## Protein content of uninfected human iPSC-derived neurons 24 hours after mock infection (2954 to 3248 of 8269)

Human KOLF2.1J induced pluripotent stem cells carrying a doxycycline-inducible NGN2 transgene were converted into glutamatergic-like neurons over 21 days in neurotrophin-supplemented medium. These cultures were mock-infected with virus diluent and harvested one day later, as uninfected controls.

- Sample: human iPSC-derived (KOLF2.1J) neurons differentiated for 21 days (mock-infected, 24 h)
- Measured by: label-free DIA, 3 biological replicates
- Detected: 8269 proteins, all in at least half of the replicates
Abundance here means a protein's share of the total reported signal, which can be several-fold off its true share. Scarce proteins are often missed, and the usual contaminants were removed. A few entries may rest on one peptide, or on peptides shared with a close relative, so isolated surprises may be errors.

| gene | description | share (ppm) |
| --- | --- | --- |
| STAT3 | Signal transducer and activator of transcription 3 | 28 |
| RNGTT | mRNA-capping enzyme | 28 |
| EXD2 | Exonuclease 3'-5' domain-containing protein 2 | 28 |
| ACTR3B/ACTR3C | Actin-related protein 3B | 28 |
| CAMLG | Guided entry of tail-anchored proteins factor CAMLG | 28 |
| TXNRD2 | Thioredoxin reductase 2, mitochondrial | 28 |
| SLC35B4 | Nucleotide sugar transporter SLC35B4 | 28 |
| CSTF3 | Cleavage stimulation factor subunit 3 | 28 |
| PACS2 | Phosphofurin acidic cluster sorting protein 2 | 28 |
| SETD3 | Actin-histidine N-methyltransferase | 28 |
| KHDRBS3 | KH domain-containing, RNA-binding, signal transduction-associated protein 3 | 28 |
| POGZ | Pogo transposable element with ZNF domain | 28 |
| PRPF38B | Pre-mRNA-splicing factor 38B | 28 |
| YIF1B | Protein YIF1B | 28 |
| NEMF | Ribosome quality control complex subunit NEMF | 28 |
| SSBP3/SSBP2/SSBP4 | Single-stranded DNA-binding protein 3 | 28 |
| C1QTNF4 | Complement C1q tumor necrosis factor-related protein 4 | 28 |
| VRK1 | Serine/threonine-protein kinase VRK1 | 28 |
| PIP4K2C | Phosphatidylinositol 5-phosphate 4-kinase type-2 gamma | 28 |
| PHF14 | PHD finger protein 14 | 28 |
| MAP2K7 | Dual specificity mitogen-activated protein kinase kinase 7 | 28 |
| POLR1C | DNA-directed RNA polymerases I and III subunit RPAC1 | 28 |
| DDB2 | DNA damage-binding protein 2 | 28 |
| MRPS31 | Small ribosomal subunit protein mS31 | 28 |
| THNSL1 | Threonine synthase-like 1 | 28 |
| RANBP2/RGPD5/RGPD8 | E3 SUMO-protein ligase RanBP2 | 28 |
| L2HGDH | L-2-hydroxyglutarate dehydrogenase, mitochondrial | 28 |
| ERLIN1 | Erlin-1 | 28 |
| PITPNM2 | Membrane-associated phosphatidylinositol transfer protein 2 | 28 |
| CCDC88A | Girdin | 28 |
| INPP5A | Inositol polyphosphate-5-phosphatase A | 28 |
| USP39 | Ubiquitin carboxyl-terminal hydrolase 39 | 28 |
| PUM1 | Pumilio homolog 1 | 28 |
| PRKAA2 | 5'-AMP-activated protein kinase catalytic subunit alpha-2 | 28 |
| ISL1 | Insulin gene enhancer protein ISL-1 | 28 |
| PPT2 | Lysosomal thioesterase PPT2 | 27 |
| OSBPL6 | Oxysterol-binding protein-related protein 6 | 27 |
| TLE1/TLE4 | Transducin-like enhancer protein 1 | 27 |
| SPIRE1 | Protein spire homolog 1 | 27 |
| HOMER1 | Homer protein homolog 1 | 27 |
| DISP2 | Protein dispatched homolog 2 | 27 |
| PARD6B/PARD6G | Partitioning defective 6 homolog beta | 27 |
| YARS2 | Tyrosine--tRNA ligase, mitochondrial | 27 |
| MTA2 | Metastasis-associated protein MTA2 | 27 |
| KLHL9/KLHL13 | Kelch-like protein 9 | 27 |
| CDC16 | Cell division cycle protein 16 homolog | 27 |
| HMG20A | High mobility group protein 20A | 27 |
| CTTNBP2NL | CTTNBP2 N-terminal-like protein | 27 |
| ADGB | Androglobin | 27 |
| PRRC2C | Protein PRRC2C | 27 |
| CHCHD6 | MICOS complex subunit MIC25 | 27 |
| ZRANB2 | Zinc finger Ran-binding domain-containing protein 2 | 27 |
| MMAB | Corrinoid adenosyltransferase MMAB | 27 |
| TGFBRAP1 | Transforming growth factor-beta receptor-associated protein 1 | 27 |
| PRP4K | Serine/threonine-protein kinase PRP4 homolog | 27 |
| CYLD | Ubiquitin carboxyl-terminal hydrolase CYLD | 27 |
| GOLGA7B | Golgin subfamily A member 7B | 27 |
| LPCAT4 | Lysophospholipid acyltransferase LPCAT4 | 27 |
| PPP4C | Serine/threonine-protein phosphatase 4 catalytic subunit | 27 |
| PPP6R2 | Serine/threonine-protein phosphatase 6 regulatory subunit 2 | 27 |
| LGMN | Legumain | 27 |
| CEP97 | Centrosomal protein of 97 kDa | 27 |
| SKIC3 | Superkiller complex protein 3 | 27 |
| ERH | Enhancer of rudimentary homolog | 27 |
| TAB1 | TGF-beta-activated kinase 1 and MAP3K7-binding protein 1 | 27 |
| HDHD3 | Haloacid dehalogenase-like hydrolase domain-containing protein 3 | 27 |
| NUDT19 | Acyl-coenzyme A diphosphatase NUDT19 | 27 |
| ARHGEF11 | Rho guanine nucleotide exchange factor 11 | 27 |
| DPCD | Protein DPCD | 27 |
| EPPK1 | Epiplakin | 27 |
| PEA15 | Astrocytic phosphoprotein PEA-15 | 27 |
| GIPC1/GIPC3 | PDZ domain-containing protein GIPC1 | 27 |
| RPF2 | Ribosome production factor 2 homolog | 27 |
| IGBP1 | Immunoglobulin-binding protein 1 | 27 |
| RBM26 | RNA-binding protein 26 | 27 |
| GMIP | GEM-interacting protein | 27 |
| GTPBP4 | GTP-binding protein 4 | 27 |
| MICAL3 | [F-actin]-monooxygenase MICAL3 | 27 |
| PHF6 | PHD finger protein 6 | 27 |
| PSD3 | PH and SEC7 domain-containing protein 3 | 27 |
| RPLP2 | Large ribosomal subunit protein P2 | 27 |
| LYSMD1/LYSMD2 | LysM and putative peptidoglycan-binding domain-containing protein 1 | 27 |
| AP3M2 | AP-3 complex subunit mu-2 | 27 |
| NAGA | Alpha-N-acetylgalactosaminidase | 27 |
| PRPF4 | U4/U6 small nuclear ribonucleoprotein Prp4 | 27 |
| ARMC9 | LisH domain-containing protein ARMC9 | 27 |
| PLPP6 | Polyisoprenoid diphosphate/phosphate phosphohydrolase PLPP6 | 27 |
| NT5DC3 | 5'-nucleotidase domain-containing protein 3 | 27 |
| BAX | Apoptosis regulator BAX | 27 |
| ERG28 | Ergosterol biosynthetic protein 28 homolog | 27 |
| PTK7 | Inactive tyrosine-protein kinase 7 | 27 |
| PHACTR4 | Phosphatase and actin regulator 4 | 27 |
| SH3GL2 | Endophilin-A1 | 27 |
| TTC9C | Tetratricopeptide repeat protein 9C | 27 |
| KDSR | 3-ketodihydrosphingosine reductase | 27 |
| WDR41 | WD repeat-containing protein 41 | 26 |
| SUN2 | SUN domain-containing protein 2 | 26 |
| TUSC2 | Tumor suppressor candidate 2 | 26 |
| EXOSC4 | Exosome complex component RRP41 | 26 |
| SYT13 | Synaptotagmin-13 | 26 |
| MTX1 | Metaxin-1 | 26 |
| EVI5L | EVI5-like protein | 26 |
| CERS4 | Ceramide synthase 4 | 26 |
| PDCD2L | Programmed cell death protein 2-like | 26 |
| SYT3 | Synaptotagmin-3 | 26 |
| SEC23B | Protein transport protein Sec23B | 26 |
| UFL1 | E3 UFM1-protein ligase 1 | 26 |
| RIMS3 | Regulating synaptic membrane exocytosis protein 3 | 26 |
| GLYR1 | Cytokine-like nuclear factor N-PAC | 26 |
| JPT2 | Jupiter microtubule associated homolog 2 | 26 |
| GOLPH3 | Golgi phosphoprotein 3 | 26 |
| CNNM2 | Metal transporter CNNM2 | 26 |
| MRPS35 | Small ribosomal subunit protein mS35 | 26 |
| NDN | Necdin | 26 |
| ADNP | Activity-dependent neuroprotector homeobox protein | 26 |
| ARMH3 | Armadillo-like helical domain-containing protein 3 | 26 |
| ARFGEF3 | Brefeldin A-inhibited guanine nucleotide-exchange protein 3 | 26 |
| THUMPD3 | tRNA (guanine(6)-N(2))-methyltransferase THUMP3 | 26 |
| ABCF2 | ATP-binding cassette sub-family F member 2 | 26 |
| MCM5 | DNA replication licensing factor MCM5 | 26 |
| KCMF1 | E3 ubiquitin-protein ligase KCMF1 | 26 |
| RPA1 | Replication protein A 70 kDa DNA-binding subunit | 26 |
| SDHC | Succinate dehydrogenase cytochrome b560 subunit, mitochondrial | 26 |
| ROCK2 | Rho-associated protein kinase 2 | 26 |
| SLC23A2 | Solute carrier family 23 member 2 | 26 |
| HYCC2 | Hyccin 2 | 26 |
| EEA1 | Early endosome antigen 1 | 26 |
| CNR1 | Cannabinoid receptor 1 | 26 |
| PFDN2 | Prefoldin subunit 2 | 26 |
| RABGEF1 | Rab5 GDP/GTP exchange factor | 26 |
| BDNF | Neurotrophic factor BDNF precursor form | 26 |
| AKAP8L | A-kinase anchor protein 8-like | 26 |
| CNTN5 | Contactin-5 | 26 |
| COPS7A | COP9 signalosome complex subunit 7a | 26 |
| MRE11 | Double-strand break repair protein MRE11 | 26 |
| NGLY1 | Peptide-N(4)-(N-acetyl-beta-glucosaminyl)asparagine amidase | 26 |
| GUCY1B1 | Guanylate cyclase soluble subunit beta-1 | 26 |
| EXOSC8 | Exosome complex component RRP43 | 26 |
| YIF1A | Protein YIF1A | 26 |
| SART1 | U4/U6.U5 tri-snRNP-associated protein 1 | 26 |
| YME1L1 | ATP-dependent zinc metalloprotease YME1L1 | 26 |
| APBB1 | Amyloid beta precursor protein binding family B member 1 | 26 |
| PIK3R1 | Phosphatidylinositol 3-kinase regulatory subunit alpha | 26 |
| VPS26C | Vacuolar protein sorting-associated protein 26C | 26 |
| SMCHD1 | Structural maintenance of chromosomes flexible hinge domain-containing protein 1 | 26 |
| PES1 | Pescadillo homolog | 26 |
| THOP1 | Thimet oligopeptidase | 26 |
| NUP54 | Nucleoporin p54 | 26 |
| SLC25A14 | Brain mitochondrial carrier protein 1 | 26 |
| LPGAT1 | Acyl-CoA:lysophosphatidylglycerol acyltransferase 1 | 26 |
| ARL2BP | ADP-ribosylation factor-like protein 2-binding protein | 26 |
| BSN | Protein bassoon | 25 |
| HECTD3 | E3 ubiquitin-protein ligase HECTD3 | 25 |
| GLDC | Glycine dehydrogenase (decarboxylating), mitochondrial | 25 |
| FBXL18 | F-box/LRR-repeat protein 18 | 25 |
| SHANK2 | SH3 and multiple ankyrin repeat domains protein 2 | 25 |
| TIGAR | Fructose-2,6-bisphosphatase TIGAR | 25 |
| SDK1 | Protein sidekick-1 | 25 |
| TMEM160 | Transmembrane protein 160 | 25 |
| NF2 | Merlin | 25 |
| KCTD12 | BTB/POZ domain-containing protein KCTD12 | 25 |
| ERLEC1 | Endoplasmic reticulum lectin 1 | 25 |
| CLTCL1 | Clathrin heavy chain 2 | 25 |
| PIP4P1 | Type 1 phosphatidylinositol 4,5-bisphosphate 4-phosphatase | 25 |
| THOC2 | THO complex subunit 2 | 25 |
| GGT7 | Glutathione hydrolase 7 | 25 |
| PPIL4 | Peptidyl-prolyl cis-trans isomerase-like 4 | 25 |
| MYO6 | Unconventional myosin-VI | 25 |
| WDR20 | WD repeat-containing protein 20 | 25 |
| NUP88 | Nuclear pore complex protein Nup88 | 25 |
| MORC2 | ATPase MORC2 | 25 |
| LPCAT3 | Lysophospholipid acyltransferase 5 | 25 |
| C2CD2L | Phospholipid transfer protein C2CD2L | 25 |
| DVL1 | Segment polarity protein dishevelled homolog DVL-1 | 25 |
| FBXO7 | F-box only protein 7 | 25 |
| SNX24/SNX22 | Sorting nexin-24 | 25 |
| CRYZL1 | Quinone oxidoreductase-like protein 1 | 25 |
| ANKHD1/ANKRD17 | Ankyrin repeat and KH domain-containing protein 1 | 25 |
| RABEP1 | Rab GTPase-binding effector protein 1 | 25 |
| KIFBP | KIF-binding protein | 25 |
| MRPL23 | Large ribosomal subunit protein uL23m | 25 |
| CRTC1 | CREB-regulated transcription coactivator 1 | 25 |
| DGKE | Diacylglycerol kinase epsilon | 25 |
| TMEM178B | Transmembrane protein 178B | 25 |
| BABAM1 | BRISC and BRCA1-A complex member 1 | 25 |
| GAK | Cyclin-G-associated kinase | 25 |
| QTRT2 | Queuine tRNA-ribosyltransferase accessory subunit 2 | 25 |
| DNAJC10 | DnaJ homolog subfamily C member 10 | 25 |
| TUBGCP3 | Gamma-tubulin complex component 3 | 25 |
| METTL14 | N(6)-adenosine-methyltransferase non-catalytic subunit METTL14 | 25 |
| AVL9 | Late secretory pathway protein AVL9 homolog | 25 |
| FITM2 | Acyl-coenzyme A diphosphatase FITM2 | 25 |
| LSM1 | U6 snRNA-associated Sm-like protein LSm1 | 25 |
| PTPRG | Receptor-type tyrosine-protein phosphatase gamma | 25 |
| DTNA | Dystrobrevin alpha | 25 |
| SCG2 | Secretogranin-2 | 25 |
| NUP43 | Nucleoporin Nup43 | 25 |
| MFF | Mitochondrial fission factor | 25 |
| POLR2A | DNA-directed RNA polymerase II subunit RPB1 | 25 |
| SLAIN2 | SLAIN motif-containing protein 2 | 25 |
| SCAI | Protein SCAI | 25 |
| LEMD2 | LEM domain-containing protein 2 | 25 |
| HSPA14 | Heat shock 70 kDa protein 14 | 25 |
| LGI2 | Leucine-rich repeat LGI family member 2 | 25 |
| RDH14 | Retinol dehydrogenase 14 | 25 |
| NRBP2 | Nuclear receptor-binding protein 2 | 25 |
| NAA30 | N-alpha-acetyltransferase 30 | 25 |
| DOCK4 | Dedicator of cytokinesis protein 4 | 25 |
| NUDCD2 | NudC domain-containing protein 2 | 25 |
| CLCN4 | H(+)/Cl(-) exchange transporter 4 | 25 |
| RCN1 | Reticulocalbin-1 | 25 |
| VPS28 | Vacuolar protein sorting-associated protein 28 homolog | 25 |
| FNBP1 | Formin-binding protein 1 | 25 |
| RBMXL1 | RNA binding motif protein, X-linked-like-1 | 25 |
| PTGFRN | Prostaglandin F2 receptor negative regulator | 25 |
| ZNF579 | Zinc finger protein 579 | 25 |
| SEMA7A | Semaphorin-7A | 25 |
| NT5DC1 | 5'-nucleotidase domain-containing protein 1 | 25 |
| TTL | Tubulin--tyrosine ligase | 25 |
| CD59 | CD59 glycoprotein | 25 |
| NUP85 | Nuclear pore complex protein Nup85 | 25 |
| MRPL20 | Large ribosomal subunit protein bL20m | 25 |
| HERC1 | Probable E3 ubiquitin-protein ligase HERC1 | 24 |
| DUSP12 | Dual specificity protein phosphatase 12 | 24 |
| REXO2 | Oligoribonuclease, mitochondrial | 24 |
| DES | Desmin | 24 |
| MRPS15 | Small ribosomal subunit protein uS15m | 24 |
| EPN2 | Epsin-2 | 24 |
| CYRIA | CYFIP-related Rac1 interactor A | 24 |
| CCDC43 | Coiled-coil domain-containing protein 43 | 24 |
| SURF6 | Surfeit locus protein 6 | 24 |
| FABP6 | Gastrotropin | 24 |
| ALG5 | Dolichyl-phosphate beta-glucosyltransferase | 24 |
| UBXN4 | UBX domain-containing protein 4 | 24 |
| MYBBP1A | Myb-binding protein 1A | 24 |
| GTF3C1 | General transcription factor 3C polypeptide 1 | 24 |
| TMEM41B | Transmembrane protein 41B | 24 |
| EPHB1 | Ephrin type-B receptor 1 | 24 |
| ITGA3 | Integrin alpha-3 | 24 |
| OGDHL | 2-oxoglutarate dehydrogenase-like, mitochondrial | 24 |
| ABCF3 | ATP-binding cassette sub-family F member 3 | 24 |
| ALDH1L1/ALDH1L2 | Cytosolic 10-formyltetrahydrofolate dehydrogenase | 24 |
| PSME2 | Proteasome activator complex subunit 2 | 24 |
| PIAS4 | E3 SUMO-protein ligase PIAS4 | 24 |
| UBXN7 | UBX domain-containing protein 7 | 24 |
| POLDIP3 | Polymerase delta-interacting protein 3 | 24 |
| METTL13 | eEF1A lysine and N-terminal methyltransferase | 24 |
| RBM10/RBM5 | RNA-binding protein 10 | 24 |
| FERRY3 | Ferry endosomal RAB5 effector complex subunit 3 | 24 |
| EMC6 | ER membrane protein complex subunit 6 | 24 |
| ANKRD50 | Ankyrin repeat domain-containing protein 50 | 24 |
| FHIP2A | FHF complex subunit HOOK interacting protein 2A | 24 |
| WDR45 | WD repeat domain phosphoinositide-interacting protein 4 | 24 |
| XXYLT1 | Xyloside xylosyltransferase 1 | 24 |
| ARID1A | AT-rich interactive domain-containing protein 1A | 24 |
| PDS5B | Sister chromatid cohesion protein PDS5 homolog B | 24 |
| POMK | Protein O-mannose kinase | 24 |
| TRAPPC6B | Trafficking protein particle complex subunit 6B | 24 |
| GOLGA7/GOLGA7B | Golgin subfamily A member 7 | 24 |
| EIPR1 | EARP and GARP complex-interacting protein 1 | 24 |
| ACOX1 | Peroxisomal acyl-coenzyme A oxidase 1 | 24 |
| C19orf12 | Protein C19orf12 | 24 |
| PTDSS2 | Phosphatidylserine synthase 2 | 24 |
| RPTOR | Regulatory-associated protein of mTOR | 24 |
| TMEM256 | Transmembrane protein 256 | 24 |
| MRPL2 | Large ribosomal subunit protein uL2m | 24 |
| SNX15 | Sorting nexin-15 | 24 |
| CCDC92 | Coiled-coil domain-containing protein 92 | 24 |
| JMJD6 | Bifunctional arginine demethylase and lysyl-hydroxylase JMJD6 | 24 |
| PAK5/PAK4 | Serine/threonine-protein kinase PAK 5 | 24 |
| GOLGA3 | Golgin subfamily A member 3 | 24 |
| CPT1C | Palmitoyl thioesterase CPT1C | 24 |
| EMC8 | ER membrane protein complex subunit 8 | 24 |
| SIGMAR1 | Sigma non-opioid intracellular receptor 1 | 24 |
| HCN3/HCN1/HCN4 | Potassium/sodium hyperpolarization-activated cyclic nucleotide-gated channel 3 | 24 |
| Mgu | Uroporphyrinogen-III synthase | 24 |
| GNE | Bifunctional UDP-N-acetylglucosamine 2-epimerase/N-acetylmannosamine kinase | 24 |
| SIRPB1/SIRPA | Signal-regulatory protein beta-1 isoform 3 | 24 |
| CSTF1 | Cleavage stimulation factor subunit 1 | 24 |
| FAM50A | Protein FAM50A | 24 |
| JMJD7 | Bifunctional peptidase and (3S)-lysyl hydroxylase JMJD7 | 24 |
| PTPRO | Receptor-type tyrosine-protein phosphatase O | 24 |
| PPP1R12A | Protein phosphatase 1 regulatory subunit 12A | 24 |
| MPPED2 | Metallophosphoesterase MPPED2 | 24 |
| MAL2 | Protein MAL2 | 24 |
| BYSL | Bystin | 24 |
| MPI | Mannose-6-phosphate isomerase | 24 |
| SMYD5 | Protein-lysine N-trimethyltransferase SMYD5 | 24 |
| TMEM198 | Transmembrane protein 198 | 24 |
| CARMIL3 | Capping protein, Arp2/3 and myosin-I linker protein 3 | 24 |
| GDE1 | Glycerophosphodiester phosphodiesterase 1 | 24 |
| B4GAT1 | Beta-1,4-glucuronyltransferase 1 | 24 |
| NOSIP | Nitric oxide synthase-interacting protein | 24 |
| VPS39 | Vam6/Vps39-like protein | 24 |
| NAA25 | N-alpha-acetyltransferase 25, NatB auxiliary subunit | 24 |